== Aminoacyl tRNA synthetase complex interacting multifunctional protein 1 (AIMP1), Canis lupus [E2QXI3] ==

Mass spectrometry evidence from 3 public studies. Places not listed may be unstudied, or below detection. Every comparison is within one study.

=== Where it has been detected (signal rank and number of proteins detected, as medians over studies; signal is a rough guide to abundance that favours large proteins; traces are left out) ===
endothelial colony-forming cells | no. 1100 of 7200 (1 study)
SI-6 cells (Canis lupus familiaris with Influenza A virus) | no. 570 of 1300 (1 study)
MDCK cells (Canis lupus familiaris with Influenza A virus) | no. 600 of 1300 (1 study)

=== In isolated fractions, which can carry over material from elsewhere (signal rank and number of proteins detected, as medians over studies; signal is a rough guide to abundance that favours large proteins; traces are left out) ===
duodenum, mucus | no. 700 of 3300 (1 study)
cecum, mucus | no. 640 of 2700 (1 study)
jejunum, mucus | no. 750 of 3500 (1 study)
distal colon, mucus | no. 890 of 3600 (1 study)
proximal colon, mucus | no. 890 of 3200 (1 study)
ileum, mucus | no. 890 of 3100 (1 study)